# FCRL1 Fc receptor-like protein 1 in Homo sapiens

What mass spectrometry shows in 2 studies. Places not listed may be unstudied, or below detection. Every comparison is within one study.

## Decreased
  EBV infection (2 days) vs uninfected, in primary B cells isolated from human peripheral blood and cultured: 3x (n=3)
  EBV infection (4 days) vs uninfected, in primary B cells isolated from human peripheral blood and cultured: 9.1x (n=3)
  EBV infection (7 days) vs uninfected, in primary B cells isolated from human peripheral blood and cultured: 20x (n=3)
  EBV infection (14 days) vs uninfected, in primary B cells isolated from human peripheral blood and cultured: 16x (n=3)
  EBV infection (28 days) vs uninfected, in primary B cells isolated from human peripheral blood and cultured: 30x (n=3)
  EZH2 inhibitor vs DMSO, in human OCI-Ly18 diffuse large B cell lymphoma cells: quantified only in DMSO (n=4)
  EZH2 inhibitor vs DMSO, in human OCI-Ly7 diffuse large B cell lymphoma cells: 1.5x (n=4)